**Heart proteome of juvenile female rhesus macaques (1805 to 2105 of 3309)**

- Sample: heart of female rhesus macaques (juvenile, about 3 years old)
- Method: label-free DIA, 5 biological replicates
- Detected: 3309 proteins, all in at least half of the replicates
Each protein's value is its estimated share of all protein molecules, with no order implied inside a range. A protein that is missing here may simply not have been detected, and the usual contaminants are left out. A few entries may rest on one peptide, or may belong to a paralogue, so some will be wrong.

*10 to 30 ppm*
- A0A0B4J1D0
- A0A0H4LFN4 Immunglobulin light chain variable region
- A0A1D5Q0P6
- A0A1D5Q1D2
- A0A1D5Q284
- A0A1D5Q335
- A0A1D5Q453
- A0A1D5Q4G7
- A0A1D5Q686
- A0A1D5Q6D6
- A0A1D5Q6M9
- A0A1D5Q808
- A0A1D5Q8V1
- A0A1D5Q8Z6
- A0A1D5Q9I3
- A0A1D5Q9P4
- A0A1D5QAK3
- A0A1D5QBE0
- A0A1D5QBE1
- A0A1D5QEU0
- A0A1D5QEX4
- A0A1D5QFW7
- A0A1D5QG31
- A0A1D5QIR6
- A0A1D5QSP7
- A0A1D5QTA7
- A0A1D5QW25
- A0A1D5QXN2
- A0A1D5R1D9
- A0A1D5R4B0
- A0A1D5RA93
- A0A1D5RDD4
- A0A1D5RFU5
- A0A1D5RHV9
- A0A1D5RHY7
- A0A1D5RKZ4
- ACP6 Lysophosphatidic acid phosphatase type 6
- ACTR1B Actin related protein 1B
- ADAL N6-Methyl-AMP deaminase
- ADHFE1 Hydroxyacid-oxoacid transhydrogenase, mitochondrial
- ADO 2-aminoethanethiol dioxygenase
- AGRN Agrin
- AHSA1 Activator of 90 kDa heat shock protein ATPase homolog 1
- AIP peptidylprolyl isomerase
- AKR7L Aldo-keto reductase family 7, member A2 (aflatoxin aldehyde reductase)
- AMT Aminomethyltransferase
- AP2A1 AP-2 complex subunit alpha
- AP2B1 AP complex subunit beta
- APPL1 DCC-interacting protein 13-alpha
- ARMCX1 Armadillo repeat containing X-linked 1
- ATP6V0D1 V-type proton ATPase subunit
- ATP6V1B2 Vacuolar proton pump subunit B
- BAG2 BAG family molecular chaperone regulator 2
- BAX Apoptosis regulator BAX
- BPGM Phosphoglycerate mutase
- BPHL Biphenyl hydrolase like
- C5 Complement C5
- C8A Complement C8 alpha chain
- C8orf55 Protein THEM6
- CAV2 Caveolin
- CDA Cytidine deaminase
- CHID1 Chitinase domain-containing protein 1
- CIAPIN1 Anamorsin
- CLGN Calmegin
- COX16 Cytochrome c oxidase assembly protein COX16 homolog, mitochondrial
- CPSF7 Cleavage and polyadenylation specificity factor subunit 7
- CRYL1 L-gulonate 3-dehydrogenase
- CTBP1 C-terminal-binding protein 1
- CTNND1 Catenin delta 1
- DARS1 Aspartate--tRNA ligase, cytoplasmic
- DHTKD1 2-oxoadipate dehydrogenase complex component E1
- DNAJB6 DnaJ heat shock protein family (Hsp40) member B6
- DYSF Dysferlin
- ECSIT Evolutionarily conserved signaling intermediate in Toll pathway, mitochondrial
- EDC4 Enhancer of mRNA-decapping protein 4
- EGK_03782 Sulfite oxidase, mitochondrial
- EGK_06926 Apolipoprotein A-IV
- EGK_09943 Perilipin-5
- EGK_13191 1-acyl-sn-glycerol-3-phosphate acyltransferase gamma
- EGK_14054 Protein phosphatase 1 regulatory subunit 3A
- EGK_14797 Man1/Src1-like C-terminal domain-containing protein
- EGK_15513 Afadin
- EGK_16569 Pentatricopeptide repeat-containing protein 2, mitochondrial
- EGK_18323 Enhancer of rudimentary homolog
- EGK_18575 Eukaryotic translation initiation factor 5
- EGK_21416 von Willebrand factor A domain-containing protein 1
- EIF1B Eukaryotic Translation initiation factor 1B
- EMILIN1 EMILIN-1
- EPB41L2 Erythrocyte membrane protein band 4.1 like 2
- EPN1 Epsin 1
- EPS15L1 Epidermal growth factor receptor substrate 15-like 1
- ERLIN1 Erlin
- F6QAL8
- F6QL03
- F6TG20
- F6TM49
- F6U188
- F6UG50
- F6WYP5
- F7ADC4
- F7BA16
- F7CDQ0
- F7CVE8
- F7E6U0
- F7GX08
- F7HCD8
- FAM210A Protein FAM210A
- FHIT Bis(5'-adenosyl)-triphosphatase
- FKBP4 peptidylprolyl isomerase
- FKBP5 peptidylprolyl isomerase
- FLNB Filamin B
- FMNL2 Formin like 2
- FRZB Secreted frizzled-related protein 3
- FUNDC2 FUN14 domain-containing protein 2
- GATM Glycine amidinotransferase
- GLB1 Beta-galactosidase
- GMFB Glia maturation factor
- GNAQ Guanine nucleotide-binding protein subunit alpha
- GPS1 COP9 signalosome complex subunit 1
- H1-10 H1.10 linker histone
- H9FPV3
- H9H2S9 Ig-like domain-containing protein
- HNRNPA0 Heterogeneous nuclear ribonucleoprotein A0
- HSD17B11 Estradiol 17-beta-dehydrogenase 11
- HSP90AA1 Heat shock protein HSP 90-alpha isoform 2
- HSPA12A Heat shock 70 kDa protein 12A
- ISYNA1 Inositol-3-phosphate synthase 1
- ITGA1 Integrin alpha-1
- KLF5 Progesterone immunomodulatory binding factor 1
- LACTB2 Endoribonuclease LACTB2
- LARP1 La ribonucleoprotein 1, translational regulator
- LGALS3 Galectin
- LIMCH1 LIM and calponin homology domains 1
- LOC114669765 Sulfotransferase
- MATR3 Matrin-3
- ME3 Malic enzyme
- MRPL24 Large ribosomal subunit protein uL24m
- MRPL49 Large ribosomal subunit protein mL49
- MRPS22 Mitochondrial ribosomal protein S22
- MRPS30 Mitochondrial ribosomal protein S30
- MRPS9 Small ribosomal subunit protein uS9m
- MTFR1L Mitochondrial fission regulator
- MYL6B Myosin light chain 6B
- NDUFAF2 Mimitin, mitochondrial
- NIF3L1 NIF3-like protein 1
- NIPSNAP3B Nipsnap homolog 3B
- OLFML3 Homeodomain interacting protein kinase 1
- OVGP1 Methylosome protein WDR77
- PDE12 2',5'-phosphodiesterase 12
- PDK1 Protein-serine/threonine kinase
- PDLIM3 PDZ and LIM domain protein 3
- PFDN1 Prefoldin subunit 1
- PFKFB2 6-phosphofructo-2-kinase/fructose-2,6-bisphosphatase 2
- PHKB Phosphorylase b kinase regulatory subunit
- PHKG1 phosphorylase kinase
- PLOD3 procollagen-lysine 5-dioxygenase
- PPFIBP1 PPFIA binding protein 1
- PRDX4 thioredoxin-dependent peroxiredoxin
- PRXL2A Peroxiredoxin-like 2A
- PSMB9 Proteasome subunit beta
- PSMD1 26S proteasome non-ATPase regulatory subunit 1
- PSMF1 Proteasome inhibitor PI31 subunit
- PTBP1 Polypyrimidine tract-binding protein 1
- PTDSS2 Phosphatidylserine synthase
- RAB1A RAB1A, member RAS onco family
- RAB24 Ras-related protein Rab-24
- RARS1 Arginine--tRNA ligase, cytoplasmic
- RBBP7 Histone-binding protein RBBP7 isoform 2
- RNMTL1 RNA methyltransferase-like protein 1
- RPL3 60S ribosomal protein L3
- RTCA RNA 3'-terminal phosphate cyclase
- SEC14L2 Mitochondrial fission process protein 1
- SEC23A Protein transport protein SEC23
- SGCE Epsilon-sarcoglycan
- SH3GLB2 Endophilin-B2
- SNRPD2 Small nuclear ribonucleoprotein Sm D2
- STT3B Dolichyl-diphosphooligosaccharide--protein glycosyltransferase subunit STT3B
- STUB1 E3 ubiquitin-protein ligase CHIP
- SWAP70 Switch-associated protein 70
- SYNPO2 Synaptopodin-2
- TFB1M rRNA adenine N(6)-methyltransferase
- TIMM23 Mitochondrial import inner membrane translocase subunit TIM23
- TMT1A Thiol methyltransferase 1A
- TMX2 Thioredoxin-related transmembrane protein 2
- TPM4 Tropomyosin 4
- TRIM28 Transcription intermediary factor 1-beta
- UBXN4 UBX domain-containing protein 4
- VPS18 Vacuolar protein sorting-associated protein 18 homolog

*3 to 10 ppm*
- A0A0H4LFQ9 Immunglobulin light chain variable region
- A0A1D5Q0T7
- A0A1D5Q1E8
- A0A1D5Q1W7
- A0A1D5Q3A6
- A0A1D5Q4L3
- A0A1D5Q5U2
- A0A1D5QBY4
- A0A1D5QG32
- A0A1D5QKS3
- A0A1D5QKU8
- A0A1D5QKY0
- A0A1D5QQR3
- A0A1D5QVR9
- A0A1D5QWN5 Ig-like domain-containing protein
- A0A1D5R044
- A0A1D5R3L5
- A0A1D5R5B2
- A0A1D5RF77
- A0A1D5RGM3
- ABHD14B Putative protein-lysine deacylase ABHD14B
- ABHD16A Phosphatidylserine lipase ABHD16A
- ACOX1 Acyl-coenzyme A oxidase
- ACSS2 Acetyl-coenzyme A synthetase, cytoplasmic
- AFG1L AFG1-like ATPase
- API5 Apoptosis inhibitor 5
- ARID4B AT-rich interactive domain-containing protein 4B
- ARL2 ADP-ribosylation factor-like protein 2
- ATPAF1 ATP synthase mitochondrial F1 complex assembly factor 1 isoform 1
- CDH5 Cadherin 5
- CHN1 Chimaerin
- CPA3 Carboxypeptidase A3
- CRELD1 protein disulfide-isomerase
- DNAJB4 DnaJ heat shock protein family (Hsp40) member B4
- DST Dystonin
- EGK_01275 Acyl-coenzyme A thioesterase THEM4
- EGK_02492 Eukaryotic translation initiation factor 2 subunit 2
- EGK_02840 Ig-like domain-containing protein
- EGK_02851 Ig-like domain-containing protein
- EGK_03771 SAP domain-containing ribonucleoprotein
- EGK_06647 Phosphatidylinositol 3,4,5-trisphosphate 5-phosphatase 2
- EGK_06964 Probable ATP-dependent RNA helicase DDX6
- EGK_07308 Protein SET
- EGK_10094 Ferredoxin-2, mitochondrial
- EGK_17012 Casein kinase I isoform alpha
- EGK_17680 Secretory carrier-associated membrane protein
- EGK_20384 Peptidyl-prolyl cis-trans isomerase D
- EGK_21327 Ig-like domain-containing protein
- EIF3F Eukaryotic translation initiation factor 3 subunit F
- EIF6 Eukaryotic translation initiation factor 6
- EPHX1 Epoxide hydrolase
- F12 Coagulation factor XII
- F6T0Z6
- F6TLR3
- F6VSH3
- F6WB73
- F6WN61
- G7NSK0
- GLIPR2 Golgi-associated plant pathogenesis-related protein 1
- GRB2 Growth factor receptor-bound protein 2
- H1-5 H1.5 linker histone, cluster member
- H9FQ30
- HOOK3 Protein Hook homolog 3
- IMPDH2 Inosine-5'-monophosphate dehydrogenase
- LYRM1 LYR motif containing 1
- LZIC Protein LZIC
- Mamu-A1 MHC class I antigen
- MAMU-DPA MHC class II antigen
- MAPRE3 Microtubule-associated protein RP/EB family member 3
- MECP2 Methyl-CpG-binding protein 2
- MIPEP Mitochondrial intermediate peptidase
- MLF2 Myeloid leukemia factor 2
- MRPL33 Large ribosomal subunit protein bL33m
- MRPS14 28S ribosomal protein S14, mitochondrial
- MRPS15 Small ribosomal subunit protein uS15m
- MRPS33 Small ribosomal subunit protein mS33
- MRPS35 28S ribosomal protein S35, mitochondrial isoform 1
- MTPN Myotrophin
- MYOZ1 Myozenin 1
- NFIB Nuclear factor 1
- NUBPL Iron-sulfur cluster transfer protein NUBPL
- PACS1 Phosphofurin acidic cluster sorting protein 1
- PARVB Parvin beta
- PDCD10 Programmed cell death 10
- PHKA1 Phosphorylase b kinase regulatory subunit
- POGLUT1 Protein O-glucosyltransferase 1
- PRKAG1 5'-AMP-activated protein kinase subunit gamma-1
- PRKCSH Glucosidase 2 subunit beta
- PSMC2 26S proteasome regulatory subunit 7
- PSMC6 26S proteasome regulatory subunit 10B
- PSMD11 26S proteasome non-ATPase regulatory subunit 11
- PURB Purine rich element binding protein B
- PYGL Alpha-1,4 glucan phosphorylase
- RAB4A Ras-related protein Rab-4
- RABGGTA Geranylgeranyl transferase type-2 subunit alpha
- RAP1GAP2 RAP1 GTPase activating protein 2
- RBPMS RNA binding protein, mRNA processing factor
- RHOC Rho-related GTP-binding protein RhoC
- RMND1 Required for meiotic nuclear division 1 homolog
- RPL32 Ribosomal protein L32
- SLC27A1 Arachidonate--CoA ligase
- SLC44A2 Choline transporter-like protein
- SRSF4 Serine and arginine rich splicing factor 4
- STAMBP STAM-binding protein
- SUN1 Sad1 and UNC84 domain containing 1
- TBCD Tubulin-specific chaperone D
- TFG Protein TFG isoform 1
- TJP1 Zona occludens protein 1
- TP53RK non-specific serine/threonine protein kinase
- TRIOBP TRIO and F-actin binding protein
- U2AF2 Splicing factor U2AF subunit
- UCKL1 Uridine-cytidine kinase
- VWF von Willebrand factor